## Proteome of human T47D breast cancer cells grown as 3D spheroids (1 to 238 of 4767)

T47D is a luminal breast cancer cell line that expresses oestrogen and progesterone receptors. Here the cells were grown alone for a week as free-floating spheroids in ultra-low-attachment plates in a serum-free mammary medium. They were then dissociated and sorted by flow cytometry before protein measurement. These spheroids served as the unexposed baseline for co-culture with neural progenitor cells derived from human embryonic stem cells.

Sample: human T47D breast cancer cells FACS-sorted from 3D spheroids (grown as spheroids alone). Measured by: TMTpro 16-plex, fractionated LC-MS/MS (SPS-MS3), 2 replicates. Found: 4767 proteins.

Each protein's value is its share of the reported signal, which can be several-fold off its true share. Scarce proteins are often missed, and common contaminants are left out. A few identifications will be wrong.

{"Symbol": "AHNAK", "Accession": "Q09666", "Description": "Neuroblast differentiation-associated protein AHNAK", "Amount (ppm)": 32000}
{"Symbol": "KRT8", "Accession": "P05787", "Description": "Keratin, type II cytoskeletal 8", "Amount (ppm)": 15000}
{"Symbol": "PLEC", "Accession": "Q15149", "Description": "Plectin", "Amount (ppm)": 10000}
{"Symbol": "HSP90AA1", "Accession": "P07900", "Description": "Heat shock protein HSP 90-alpha", "Amount (ppm)": 7600}
{"Symbol": "KRT19", "Accession": "P08727", "Description": "Keratin, type I cytoskeletal 19", "Amount (ppm)": 6800}
{"Symbol": "KRT18", "Accession": "P05783", "Description": "Keratin, type I cytoskeletal 18", "Amount (ppm)": 6500}
{"Symbol": "HSPA8", "Accession": "P11142", "Description": "Heat shock cognate 71 kDa protein", "Amount (ppm)": 6300}
{"Symbol": "FLNB", "Accession": "O75369", "Description": "Filamin-B", "Amount (ppm)": 6100}
{"Symbol": "FKBP4", "Accession": "Q02790", "Description": "Peptidyl-prolyl cis-trans isomerase FKBP4", "Amount (ppm)": 5400}
{"Symbol": "FASN", "Accession": "P49327", "Description": "Fatty acid synthase", "Amount (ppm)": 5000}
{"Symbol": "HSPA5", "Accession": "P11021", "Description": "Endoplasmic reticulum chaperone BiP", "Amount (ppm)": 4400}
{"Symbol": "DYNC1H1", "Accession": "Q14204", "Description": "Cytoplasmic dynein 1 heavy chain 1", "Amount (ppm)": 3800}
{"Symbol": "HSPD1", "Accession": "P10809", "Description": "60 kDa heat shock protein, mitochondrial", "Amount (ppm)": 3700}
{"Symbol": "HSPA9", "Accession": "P38646", "Description": "Stress-70 protein, mitochondrial", "Amount (ppm)": 3700}
{"Symbol": "GAPDH", "Accession": "P04406", "Description": "Glyceraldehyde-3-phosphate dehydrogenase", "Amount (ppm)": 3700}
{"Symbol": "UBA1", "Accession": "P22314", "Description": "Ubiquitin-like modifier-activating enzyme 1", "Amount (ppm)": 3600}
{"Symbol": "LMNA", "Accession": "P02545", "Description": "Prelamin-A/C", "Amount (ppm)": 3600}
{"Symbol": "DSP", "Accession": "P15924", "Description": "Desmoplakin", "Amount (ppm)": 3500}
{"Symbol": "STIP1", "Accession": "P31948", "Description": "Stress-induced-phosphoprotein 1", "Amount (ppm)": 3400}
{"Symbol": "EEF2", "Accession": "P13639", "Description": "Elongation factor 2", "Amount (ppm)": 3400}
{"Symbol": "HSP90B1", "Accession": "P14625", "Description": "Endoplasmin", "Amount (ppm)": 3400}
{"Symbol": "HSP90AB1", "Accession": "P08238", "Description": "Heat shock protein HSP 90-beta", "Amount (ppm)": 3300}
{"Symbol": "MYH9", "Accession": "P35579", "Description": "Myosin-9", "Amount (ppm)": 3300}
{"Symbol": "SPTAN1", "Accession": "Q13813", "Description": "Spectrin alpha chain, non-erythrocytic 1", "Amount (ppm)": 3200}
{"Symbol": "NME2", "Accession": "P22392", "Description": "Nucleoside diphosphate kinase B", "Amount (ppm)": 3100}
{"Symbol": "EPPK1", "Accession": "P58107", "Description": "Epiplakin", "Amount (ppm)": 3100}
{"Symbol": "CLTC", "Accession": "Q00610", "Description": "Clathrin heavy chain 1", "Amount (ppm)": 2900}
{"Symbol": "PDIA3", "Accession": "P30101", "Description": "Protein disulfide-isomerase A3", "Amount (ppm)": 2900}
{"Symbol": "ENO1", "Accession": "P06733", "Description": "Alpha-enolase", "Amount (ppm)": 2800}
{"Symbol": "NPEPPS", "Accession": "P55786", "Description": "Puromycin-sensitive aminopeptidase", "Amount (ppm)": 2800}
{"Symbol": "P4HB", "Accession": "P07237", "Description": "Protein disulfide-isomerase", "Amount (ppm)": 2800}
{"Symbol": "TPR", "Accession": "P12270", "Description": "Nucleoprotein TPR", "Amount (ppm)": 2600}
{"Symbol": "PDZK1", "Accession": "Q5T2W1", "Description": "Na(+)/H(+) exchange regulatory cofactor NHE-RF3", "Amount (ppm)": 2600}
{"Symbol": "HNRNPM", "Accession": "P52272", "Description": "Heterogeneous nuclear ribonucleoprotein M", "Amount (ppm)": 2500}
{"Symbol": "TUBB3", "Accession": "Q13509", "Description": "Tubulin beta-3 chain", "Amount (ppm)": 2500}
{"Symbol": "GDI2", "Accession": "P50395", "Description": "Rab GDP dissociation inhibitor beta", "Amount (ppm)": 2500}
{"Symbol": "CTSD", "Accession": "P07339", "Description": "Cathepsin D", "Amount (ppm)": 2400}
{"Symbol": "HNRNPK", "Accession": "P61978", "Description": "Heterogeneous nuclear ribonucleoprotein K", "Amount (ppm)": 2300}
{"Symbol": "GSN", "Accession": "P06396", "Description": "Gelsolin", "Amount (ppm)": 2300}
{"Symbol": "PKM", "Accession": "P14618", "Description": "Pyruvate kinase PKM", "Amount (ppm)": 2300}
{"Symbol": "ACTN1", "Accession": "P12814", "Description": "Alpha-actinin-1", "Amount (ppm)": 2300}
{"Symbol": "TUBA1A", "Accession": "Q71U36", "Description": "Tubulin alpha-1A chain", "Amount (ppm)": 2200}
{"Symbol": "CCT2", "Accession": "P78371", "Description": "T-complex protein 1 subunit beta", "Amount (ppm)": 2200}
{"Symbol": "HSPB1", "Accession": "P04792", "Description": "Heat shock protein beta-1", "Amount (ppm)": 2200}
{"Symbol": "ATP5F1A", "Accession": "P25705", "Description": "ATP synthase F(1) complex subunit alpha, mitochondrial", "Amount (ppm)": 2200}
{"Symbol": "PRKDC", "Accession": "P78527", "Description": "DNA-dependent protein kinase catalytic subunit", "Amount (ppm)": 2200}
{"Symbol": "TPM3", "Accession": "P06753", "Description": "Tropomyosin alpha-3 chain", "Amount (ppm)": 2100}
{"Symbol": "ATP5F1B", "Accession": "P06576", "Description": "ATP synthase F(1) complex subunit beta, mitochondrial", "Amount (ppm)": 2000}
{"Symbol": "NCL", "Accession": "P19338", "Description": "Nucleolin", "Amount (ppm)": 2000}
{"Symbol": "NUMA1", "Accession": "Q14980", "Description": "Nuclear mitotic apparatus protein 1", "Amount (ppm)": 2000}
{"Symbol": "MDH2", "Accession": "P40926", "Description": "Malate dehydrogenase, mitochondrial", "Amount (ppm)": 1900}
{"Symbol": "EZR", "Accession": "P15311", "Description": "Ezrin", "Amount (ppm)": 1900}
{"Symbol": "FLNA", "Accession": "P21333", "Description": "Filamin-A", "Amount (ppm)": 1900}
{"Symbol": "DDB1", "Accession": "Q16531", "Description": "DNA damage-binding protein 1", "Amount (ppm)": 1900}
{"Symbol": "VCP", "Accession": "P55072", "Description": "Transitional endoplasmic reticulum ATPase", "Amount (ppm)": 1900}
{"Symbol": "IQGAP1", "Accession": "P46940", "Description": "Ras GTPase-activating-like protein IQGAP1", "Amount (ppm)": 1900}
{"Symbol": "PABPC1", "Accession": "P11940", "Description": "Polyadenylate-binding protein 1", "Amount (ppm)": 1900}
{"Symbol": "HNRNPU", "Accession": "Q00839", "Description": "Heterogeneous nuclear ribonucleoprotein U", "Amount (ppm)": 1900}
{"Symbol": "MTHFD1", "Accession": "P11586", "Description": "C-1-tetrahydrofolate synthase, cytoplasmic", "Amount (ppm)": 1900}
{"Symbol": "HNRNPA2B1", "Accession": "P22626", "Description": "Heterogeneous nuclear ribonucleoproteins A2/B1", "Amount (ppm)": 1900}
{"Symbol": "TLN1", "Accession": "Q9Y490", "Description": "Talin-1", "Amount (ppm)": 1900}
{"Symbol": "ACLY", "Accession": "P53396", "Description": "ATP-citrate synthase", "Amount (ppm)": 1900}
{"Symbol": "EIF4G1", "Accession": "Q04637", "Description": "Eukaryotic translation initiation factor 4 gamma 1", "Amount (ppm)": 1900}
{"Symbol": "PDCD6IP", "Accession": "Q8WUM4", "Description": "Programmed cell death 6-interacting protein", "Amount (ppm)": 1900}
{"Symbol": "ACTN4", "Accession": "O43707", "Description": "Alpha-actinin-4", "Amount (ppm)": 1800}
{"Symbol": "PGK1", "Accession": "P00558", "Description": "Phosphoglycerate kinase 1", "Amount (ppm)": 1800}
{"Symbol": "VCL", "Accession": "P18206", "Description": "Vinculin", "Amount (ppm)": 1800}
{"Symbol": "PPIA", "Accession": "P62937", "Description": "Peptidyl-prolyl cis-trans isomerase A", "Amount (ppm)": 1800}
{"Symbol": "CCT8", "Accession": "P50990", "Description": "T-complex protein 1 subunit theta", "Amount (ppm)": 1800}
{"Symbol": "EIF3A", "Accession": "Q14152", "Description": "Eukaryotic translation initiation factor 3 subunit A", "Amount (ppm)": 1700}
{"Symbol": "YWHAE", "Accession": "P62258", "Description": "14-3-3 protein epsilon", "Amount (ppm)": 1700}
{"Symbol": "EPRS1", "Accession": "P07814", "Description": "Bifunctional glutamate/proline--tRNA ligase", "Amount (ppm)": 1700}
{"Symbol": "GSTM3", "Accession": "P21266", "Description": "Glutathione S-transferase Mu 3", "Amount (ppm)": 1700}
{"Symbol": "ANXA6", "Accession": "P08133", "Description": "Annexin A6", "Amount (ppm)": 1600}
{"Symbol": "PRDX1", "Accession": "Q06830", "Description": "Peroxiredoxin-1", "Amount (ppm)": 1600}
{"Symbol": "CRABP2", "Accession": "P29373", "Description": "Cellular retinoic acid-binding protein 2", "Amount (ppm)": 1600}
{"Symbol": "EIF2S1", "Accession": "P05198", "Description": "Eukaryotic translation initiation factor 2 subunit 1", "Amount (ppm)": 1600}
{"Symbol": "HYOU1", "Accession": "Q9Y4L1", "Description": "Hypoxia up-regulated protein 1", "Amount (ppm)": 1600}
{"Symbol": "PABPC4", "Accession": "Q13310", "Description": "Polyadenylate-binding protein 4", "Amount (ppm)": 1600}
{"Symbol": "ALDOA", "Accession": "P04075", "Description": "Fructose-bisphosphate aldolase A", "Amount (ppm)": 1500}
{"Symbol": "ANXA2", "Accession": "P07355", "Description": "Annexin A2", "Amount (ppm)": 1500}
{"Symbol": "GANAB", "Accession": "Q14697", "Description": "Neutral alpha-glucosidase AB", "Amount (ppm)": 1500}
{"Symbol": "TNKS1BP1", "Accession": "Q9C0C2", "Description": "182 kDa tankyrase-1-binding protein", "Amount (ppm)": 1500}
{"Symbol": "AARS1", "Accession": "P49588", "Description": "Alanine--tRNA ligase, cytoplasmic", "Amount (ppm)": 1500}
{"Symbol": "PFN1", "Accession": "P07737", "Description": "Profilin-1", "Amount (ppm)": 1500}
{"Symbol": "CALR", "Accession": "P27797", "Description": "Calreticulin", "Amount (ppm)": 1500}
{"Symbol": "XRCC6", "Accession": "P12956", "Description": "X-ray repair cross-complementing protein 6", "Amount (ppm)": 1500}
{"Symbol": "PDIA4", "Accession": "P13667", "Description": "Protein disulfide-isomerase A4", "Amount (ppm)": 1500}
{"Symbol": "CCT5", "Accession": "P48643", "Description": "T-complex protein 1 subunit epsilon", "Amount (ppm)": 1500}
{"Symbol": "HNRNPA1", "Accession": "P09651", "Description": "Heterogeneous nuclear ribonucleoprotein A1", "Amount (ppm)": 1400}
{"Symbol": "SPTBN1", "Accession": "Q01082", "Description": "Spectrin beta chain, non-erythrocytic 1", "Amount (ppm)": 1400}
{"Symbol": "GDI1", "Accession": "P31150", "Description": "Rab GDP dissociation inhibitor alpha", "Amount (ppm)": 1400}
{"Symbol": "GARS1", "Accession": "P41250", "Description": "Glycine--tRNA ligase", "Amount (ppm)": 1400}
{"Symbol": "TKT", "Accession": "P29401", "Description": "Transketolase", "Amount (ppm)": 1400}
{"Symbol": "GOT1", "Accession": "P17174", "Description": "Aspartate aminotransferase, cytoplasmic", "Amount (ppm)": 1400}
{"Symbol": "XRCC5", "Accession": "P13010", "Description": "X-ray repair cross-complementing protein 5", "Amount (ppm)": 1400}
{"Symbol": "NAP1L1", "Accession": "P55209", "Description": "Nucleosome assembly protein 1-like 1", "Amount (ppm)": 1400}
{"Symbol": "EEF1G", "Accession": "P26641", "Description": "Elongation factor 1-gamma", "Amount (ppm)": 1400}
{"Symbol": "ANXA5", "Accession": "P08758", "Description": "Annexin A5", "Amount (ppm)": 1400}
{"Symbol": "PRKCSH", "Accession": "K7ELL7", "Description": "Glucosidase 2 subunit beta", "Amount (ppm)": 1400}
{"Symbol": "ATIC", "Accession": "P31939", "Description": "Bifunctional purine biosynthesis protein ATIC", "Amount (ppm)": 1400}
{"Symbol": "CKMT1A", "Accession": "P12532", "Description": "Creatine kinase U-type, mitochondrial", "Amount (ppm)": 1400}
{"Symbol": "HSPA1A", "Accession": "P0DMV8", "Description": "Heat shock 70 kDa protein 1A", "Amount (ppm)": 1400}
{"Symbol": "KRT7", "Accession": "P08729", "Description": "Keratin, type II cytoskeletal 7", "Amount (ppm)": 1400}
{"Symbol": "TPM1", "Accession": "P09493", "Description": "Tropomyosin alpha-1 chain", "Amount (ppm)": 1300}
{"Symbol": "RARS1", "Accession": "P54136", "Description": "Arginine--tRNA ligase, cytoplasmic", "Amount (ppm)": 1300}
{"Symbol": "LARS1", "Accession": "Q9P2J5", "Description": "Leucine--tRNA ligase, cytoplasmic", "Amount (ppm)": 1300}
{"Symbol": "HUWE1", "Accession": "Q7Z6Z7", "Description": "E3 ubiquitin-protein ligase HUWE1", "Amount (ppm)": 1300}
{"Symbol": "CCDC6", "Accession": "Q16204", "Description": "Coiled-coil domain-containing protein 6", "Amount (ppm)": 1300}
{"Symbol": "EEF1A2", "Accession": "Q05639", "Description": "Elongation factor 1-alpha 2", "Amount (ppm)": 1300}
{"Symbol": "IARS1", "Accession": "P41252", "Description": "Isoleucine--tRNA ligase, cytoplasmic", "Amount (ppm)": 1300}
{"Symbol": "PSMC3", "Accession": "P17980", "Description": "26S proteasome regulatory subunit 6A", "Amount (ppm)": 1300}
{"Symbol": "PA2G4", "Accession": "Q9UQ80", "Description": "Proliferation-associated protein 2G4", "Amount (ppm)": 1300}
{"Symbol": "TP53I3", "Accession": "Q53FA7", "Description": "Quinone oxidoreductase PIG3", "Amount (ppm)": 1200}
{"Symbol": "KTN1", "Accession": "Q86UP2", "Description": "Kinectin", "Amount (ppm)": 1200}
{"Symbol": "PARP1", "Accession": "P09874", "Description": "Poly [ADP-ribose] polymerase 1", "Amount (ppm)": 1200}
{"Symbol": "EHD1", "Accession": "Q9H4M9", "Description": "EH domain-containing protein 1", "Amount (ppm)": 1200}
{"Symbol": "HDLBP", "Accession": "Q00341", "Description": "Vigilin", "Amount (ppm)": 1200}
{"Symbol": "HNRNPR", "Accession": "O43390", "Description": "Heterogeneous nuclear ribonucleoprotein R", "Amount (ppm)": 1200}
{"Symbol": "HK1", "Accession": "P19367", "Description": "Hexokinase-1", "Amount (ppm)": 1200}
{"Symbol": "HEXB", "Accession": "P07686", "Description": "Beta-hexosaminidase subunit beta", "Amount (ppm)": 1200}
{"Symbol": "GOT2", "Accession": "P00505", "Description": "Aspartate aminotransferase, mitochondrial", "Amount (ppm)": 1200}
{"Symbol": "PSMD2", "Accession": "Q13200", "Description": "26S proteasome non-ATPase regulatory subunit 2", "Amount (ppm)": 1200}
{"Symbol": "TFRC", "Accession": "P02786", "Description": "Transferrin receptor protein 1", "Amount (ppm)": 1200}
{"Symbol": "COPA", "Accession": "P53621", "Description": "Coatomer subunit alpha", "Amount (ppm)": 1200}
{"Symbol": "EEF1D", "Accession": "P29692", "Description": "Elongation factor 1-delta", "Amount (ppm)": 1100}
{"Symbol": "HNRNPA3", "Accession": "P51991", "Description": "Heterogeneous nuclear ribonucleoprotein A3", "Amount (ppm)": 1100}
{"Symbol": "ACTB", "Accession": "A0A2R8Y793", "Description": "Actin, cytoplasmic 1", "Amount (ppm)": 1100}
{"Symbol": "HNRNPC", "Accession": "P07910", "Description": "Heterogeneous nuclear ribonucleoproteins C1/C2", "Amount (ppm)": 1100}
{"Symbol": "GOLGA4", "Accession": "Q13439", "Description": "Golgin subfamily A member 4", "Amount (ppm)": 1100}
{"Symbol": "CCT3", "Accession": "P49368", "Description": "T-complex protein 1 subunit gamma", "Amount (ppm)": 1100}
{"Symbol": "CCT6A", "Accession": "P40227", "Description": "T-complex protein 1 subunit zeta", "Amount (ppm)": 1100}
{"Symbol": "EEA1", "Accession": "Q15075", "Description": "Early endosome antigen 1", "Amount (ppm)": 1100}
{"Symbol": "IDH2", "Accession": "P48735", "Description": "Isocitrate dehydrogenase [NADP], mitochondrial", "Amount (ppm)": 1100}
{"Symbol": "SF3B2", "Accession": "Q13435", "Description": "Splicing factor 3B subunit 2", "Amount (ppm)": 1100}
{"Symbol": "AGR2", "Accession": "O95994", "Description": "Anterior gradient protein 2 homolog", "Amount (ppm)": 1100}
{"Symbol": "RPS3", "Accession": "P23396", "Description": "Small ribosomal subunit protein uS3", "Amount (ppm)": 1100}
{"Symbol": "RPL5", "Accession": "P46777", "Description": "Large ribosomal subunit protein uL18", "Amount (ppm)": 1100}
{"Symbol": "IMPDH2", "Accession": "P12268", "Description": "Inosine-5'-monophosphate dehydrogenase 2", "Amount (ppm)": 1100}
{"Symbol": "NONO", "Accession": "Q15233", "Description": "Non-POU domain-containing octamer-binding protein", "Amount (ppm)": 1100}
{"Symbol": "MATR3", "Accession": "A8MXP9", "Description": "Matrin-3", "Amount (ppm)": 1100}
{"Symbol": "SSB", "Accession": "P05455", "Description": "Lupus La protein", "Amount (ppm)": 1100}
{"Symbol": "SF3A1", "Accession": "Q15459", "Description": "Splicing factor 3A subunit 1", "Amount (ppm)": 1100}
{"Symbol": "HSPA4", "Accession": "P34932", "Description": "Heat shock 70 kDa protein 4", "Amount (ppm)": 1100}
{"Symbol": "SND1", "Accession": "Q7KZF4", "Description": "Staphylococcal nuclease domain-containing protein 1", "Amount (ppm)": 1100}
{"Symbol": "CDK1", "Accession": "P06493", "Description": "Cyclin-dependent kinase 1", "Amount (ppm)": 1100}
{"Symbol": "ALDH7A1", "Accession": "P49419", "Description": "Alpha-aminoadipic semialdehyde dehydrogenase", "Amount (ppm)": 1100}
{"Symbol": "UPF1", "Accession": "Q92900", "Description": "Regulator of nonsense transcripts 1", "Amount (ppm)": 1100}
{"Symbol": "ACADVL", "Accession": "P49748", "Description": "Very long-chain specific acyl-CoA dehydrogenase, mitochondrial", "Amount (ppm)": 1100}
{"Symbol": "VARS1", "Accession": "P26640", "Description": "Valine--tRNA ligase", "Amount (ppm)": 1100}
{"Symbol": "EIF4A2", "Accession": "Q14240", "Description": "Eukaryotic initiation factor 4A-II", "Amount (ppm)": 1100}
{"Symbol": "PRDX6", "Accession": "P30041", "Description": "Peroxiredoxin-6", "Amount (ppm)": 1100}
{"Symbol": "FLNC", "Accession": "Q14315", "Description": "Filamin-C", "Amount (ppm)": 1000}
{"Symbol": "NHERF1", "Accession": "O14745", "Description": "Na(+)/H(+) exchange regulatory cofactor NHE-RF1", "Amount (ppm)": 1000}
{"Symbol": "ASNS", "Accession": "P08243", "Description": "Asparagine synthetase [glutamine-hydrolyzing]", "Amount (ppm)": 1000}
{"Symbol": "NPM1", "Accession": "P06748", "Description": "Nucleophosmin", "Amount (ppm)": 1000}
{"Symbol": "EIF4H", "Accession": "Q15056", "Description": "Eukaryotic translation initiation factor 4H", "Amount (ppm)": 1000}
{"Symbol": "ALDH6A1", "Accession": "Q02252", "Description": "Methylmalonate-semialdehyde/malonate-semialdehyde dehydrogenase [acylating], mitochondrial", "Amount (ppm)": 1000}
{"Symbol": "HARS1", "Accession": "P12081", "Description": "Histidine--tRNA ligase, cytoplasmic", "Amount (ppm)": 1000}
{"Symbol": "CAPN1", "Accession": "P07384", "Description": "Calpain-1 catalytic subunit", "Amount (ppm)": 1000}
{"Symbol": "CSE1L", "Accession": "P55060", "Description": "Exportin-2", "Amount (ppm)": 1000}
{"Symbol": "NUDC", "Accession": "Q9Y266", "Description": "Nuclear migration protein nudC", "Amount (ppm)": 1000}
{"Symbol": "PAICS", "Accession": "P22234", "Description": "Bifunctional phosphoribosylaminoimidazole carboxylase/phosphoribosylaminoimidazole succinocarboxamide synthetase", "Amount (ppm)": 1000}
{"Symbol": "GSS", "Accession": "P48637", "Description": "Glutathione synthetase", "Amount (ppm)": 1000}
{"Symbol": "LRPPRC", "Accession": "P42704", "Description": "Leucine-rich PPR motif-containing protein, mitochondrial", "Amount (ppm)": 1000}
{"Symbol": "MYH10", "Accession": "P35580", "Description": "Myosin-10", "Amount (ppm)": 1000}
{"Symbol": "EIF4A3", "Accession": "P38919", "Description": "Eukaryotic initiation factor 4A-III", "Amount (ppm)": 1000}
{"Symbol": "TAGLN2", "Accession": "P37802", "Description": "Transgelin-2", "Amount (ppm)": 990}
{"Symbol": "DDX39B", "Accession": "Q13838", "Description": "Spliceosome RNA helicase DDX39B", "Amount (ppm)": 990}
{"Symbol": "CCT7", "Accession": "Q99832", "Description": "T-complex protein 1 subunit eta", "Amount (ppm)": 990}
{"Symbol": "CTTN", "Accession": "Q14247", "Description": "Src substrate cortactin", "Amount (ppm)": 980}
{"Symbol": "HDGF", "Accession": "P51858", "Description": "Hepatoma-derived growth factor", "Amount (ppm)": 980}
{"Symbol": "HNRNPF", "Accession": "P52597", "Description": "Heterogeneous nuclear ribonucleoprotein F", "Amount (ppm)": 980}
{"Symbol": "CACYBP", "Accession": "Q9HB71", "Description": "Calcyclin-binding protein", "Amount (ppm)": 980}
{"Symbol": "CAND1", "Accession": "Q86VP6", "Description": "Cullin-associated NEDD8-dissociated protein 1", "Amount (ppm)": 970}
{"Symbol": "DHX9", "Accession": "Q08211", "Description": "ATP-dependent RNA helicase A", "Amount (ppm)": 970}
{"Symbol": "DDX17", "Accession": "Q92841", "Description": "Probable ATP-dependent RNA helicase DDX17", "Amount (ppm)": 970}
{"Symbol": "SF3B1", "Accession": "O75533", "Description": "Splicing factor 3B subunit 1", "Amount (ppm)": 950}
{"Symbol": "TRIM28", "Accession": "Q13263", "Description": "Transcription intermediary factor 1-beta", "Amount (ppm)": 950}
{"Symbol": "PPL", "Accession": "O60437", "Description": "Periplakin", "Amount (ppm)": 950}
{"Symbol": "SRSF1", "Accession": "Q07955", "Description": "Serine/arginine-rich splicing factor 1", "Amount (ppm)": 950}
{"Symbol": "PSMD11", "Accession": "O00231", "Description": "26S proteasome non-ATPase regulatory subunit 11", "Amount (ppm)": 950}
{"Symbol": "KARS1", "Accession": "Q15046", "Description": "Lysine--tRNA ligase", "Amount (ppm)": 950}
{"Symbol": "ST13", "Accession": "P50502", "Description": "Hsc70-interacting protein", "Amount (ppm)": 940}
{"Symbol": "RTCB", "Accession": "Q9Y3I0", "Description": "RNA-splicing ligase RtcB homolog", "Amount (ppm)": 940}
{"Symbol": "FH", "Accession": "P07954", "Description": "Fumarate hydratase, mitochondrial", "Amount (ppm)": 940}
{"Symbol": "APRT", "Accession": "P07741", "Description": "Adenine phosphoribosyltransferase", "Amount (ppm)": 930}
{"Symbol": "FKBP3", "Accession": "Q00688", "Description": "Peptidyl-prolyl cis-trans isomerase FKBP3", "Amount (ppm)": 930}
{"Symbol": "ARHGDIA", "Accession": "P52565", "Description": "Rho GDP-dissociation inhibitor 1", "Amount (ppm)": 930}
{"Symbol": "EFTUD2", "Accession": "Q15029", "Description": "116 kDa U5 small nuclear ribonucleoprotein component", "Amount (ppm)": 930}
{"Symbol": "H4C1", "Accession": "P62805", "Description": "Histone H4", "Amount (ppm)": 930}
{"Symbol": "ERP29", "Accession": "P30040", "Description": "Endoplasmic reticulum resident protein 29", "Amount (ppm)": 930}
{"Symbol": "SRRM2", "Accession": "Q9UQ35", "Description": "Serine/arginine repetitive matrix protein 2", "Amount (ppm)": 920}
{"Symbol": "TCERG1", "Accession": "O14776", "Description": "Transcription elongation regulator 1", "Amount (ppm)": 910}
{"Symbol": "RNPEP", "Accession": "Q9H4A4", "Description": "Aminopeptidase B", "Amount (ppm)": 910}
{"Symbol": "RANBP2", "Accession": "P49792", "Description": "E3 SUMO-protein ligase RanBP2", "Amount (ppm)": 900}
{"Symbol": "GTF2I", "Accession": "P78347", "Description": "General transcription factor II-I", "Amount (ppm)": 900}
{"Symbol": "PDHB", "Accession": "P11177", "Description": "Pyruvate dehydrogenase E1 component subunit beta, mitochondrial", "Amount (ppm)": 900}
{"Symbol": "DDX3X", "Accession": "O00571", "Description": "ATP-dependent RNA helicase DDX3X", "Amount (ppm)": 900}
{"Symbol": "HSD17B4", "Accession": "P51659", "Description": "Peroxisomal multifunctional enzyme type 2", "Amount (ppm)": 900}
{"Symbol": "SNX1", "Accession": "Q13596", "Description": "Sorting nexin-1", "Amount (ppm)": 890}
{"Symbol": "CSDE1", "Accession": "O75534", "Description": "Cold shock domain-containing protein E1", "Amount (ppm)": 890}
{"Symbol": "WARS1", "Accession": "P23381", "Description": "Tryptophan--tRNA ligase, cytoplasmic", "Amount (ppm)": 880}
{"Symbol": "TALDO1", "Accession": "P37837", "Description": "Transaldolase", "Amount (ppm)": 880}
{"Symbol": "GCN1", "Accession": "Q92616", "Description": "Stalled ribosome sensor GCN1", "Amount (ppm)": 880}
{"Symbol": "DDX5", "Accession": "P17844", "Description": "Probable ATP-dependent RNA helicase DDX5", "Amount (ppm)": 880}
{"Symbol": "PYGB", "Accession": "P11216", "Description": "Glycogen phosphorylase, brain form", "Amount (ppm)": 880}
{"Symbol": "SYNCRIP", "Accession": "O60506", "Description": "Heterogeneous nuclear ribonucleoprotein Q", "Amount (ppm)": 880}
{"Symbol": "ACAT1", "Accession": "P24752", "Description": "Acetyl-CoA acetyltransferase, mitochondrial", "Amount (ppm)": 880}
{"Symbol": "FUBP3", "Accession": "Q96I24", "Description": "Far upstream element-binding protein 3", "Amount (ppm)": 880}
{"Symbol": "SUB1", "Accession": "P53999", "Description": "Activated RNA polymerase II transcriptional coactivator p15", "Amount (ppm)": 880}
{"Symbol": "AHCY", "Accession": "P23526", "Description": "Adenosylhomocysteinase", "Amount (ppm)": 870}
{"Symbol": "CFL1", "Accession": "P23528", "Description": "Cofilin-1", "Amount (ppm)": 870}
{"Symbol": "RRM1", "Accession": "P23921", "Description": "Ribonucleoside-diphosphate reductase large subunit", "Amount (ppm)": 870}
{"Symbol": "SFPQ", "Accession": "P23246", "Description": "Splicing factor, proline- and glutamine-rich", "Amount (ppm)": 870}
{"Symbol": "YARS1", "Accession": "P54577", "Description": "Tyrosine--tRNA ligase, cytoplasmic", "Amount (ppm)": 870}
{"Symbol": "SART3", "Accession": "Q15020", "Description": "Spliceosome associated factor 3, U4/U6 recycling protein", "Amount (ppm)": 860}
{"Symbol": "MCM7", "Accession": "P33993", "Description": "DNA replication licensing factor MCM7", "Amount (ppm)": 860}
{"Symbol": "EIF3B", "Accession": "P55884", "Description": "Eukaryotic translation initiation factor 3 subunit B", "Amount (ppm)": 850}
{"Symbol": "GMPS", "Accession": "P49915", "Description": "GMP synthase [glutamine-hydrolyzing]", "Amount (ppm)": 850}
{"Symbol": "ATP6V1A", "Accession": "P38606", "Description": "V-type proton ATPase catalytic subunit A", "Amount (ppm)": 840}
{"Symbol": "CCT4", "Accession": "P50991", "Description": "T-complex protein 1 subunit delta", "Amount (ppm)": 840}
{"Symbol": "GSPT1", "Accession": "P15170", "Description": "Eukaryotic peptide chain release factor GTP-binding subunit ERF3A", "Amount (ppm)": 840}
{"Symbol": "DARS1", "Accession": "P14868", "Description": "Aspartate--tRNA ligase, cytoplasmic", "Amount (ppm)": 840}
{"Symbol": "PFKP", "Accession": "Q01813", "Description": "ATP-dependent 6-phosphofructokinase, platelet type", "Amount (ppm)": 830}
{"Symbol": "EEF1A1", "Accession": "P68104", "Description": "Elongation factor 1-alpha 1", "Amount (ppm)": 830}
{"Symbol": "PSME3", "Accession": "P61289", "Description": "Proteasome activator complex subunit 3", "Amount (ppm)": 830}
{"Symbol": "PGM1", "Accession": "P36871", "Description": "Phosphoglucomutase-1", "Amount (ppm)": 830}
{"Symbol": "QARS1", "Accession": "P47897", "Description": "Glutamine--tRNA ligase", "Amount (ppm)": 830}
{"Symbol": "POTEI", "Accession": "P0CG38", "Description": "POTE ankyrin domain family member I", "Amount (ppm)": 830}
{"Symbol": "PLS3", "Accession": "P13797", "Description": "Plastin-3", "Amount (ppm)": 820}
{"Symbol": "SF3B3", "Accession": "Q15393", "Description": "Splicing factor 3B subunit 3", "Amount (ppm)": 810}
{"Symbol": "GART", "Accession": "P22102", "Description": "Trifunctional purine biosynthetic protein adenosine-3", "Amount (ppm)": 810}
{"Symbol": "SHMT2", "Accession": "P34897", "Description": "Serine hydroxymethyltransferase, mitochondrial", "Amount (ppm)": 810}
{"Symbol": "AKR1A1", "Accession": "P14550", "Description": "Aldo-keto reductase family 1 member A1", "Amount (ppm)": 810}
{"Symbol": "RAD50", "Accession": "Q92878", "Description": "DNA repair protein RAD50", "Amount (ppm)": 810}
{"Symbol": "CTNND1", "Accession": "O60716", "Description": "Catenin delta-1", "Amount (ppm)": 800}
{"Symbol": "SET", "Accession": "Q01105", "Description": "Protein SET", "Amount (ppm)": 800}

Simple epithelial keratins 8, 18 and 19 rank near the top, as expected for a luminal carcinoma line. So do desmoplakin and epiplakin. FKBP4 and the PDZ scaffold PDZK1 are also prominent, and both are typical of oestrogen-receptor-positive breast cancer cells.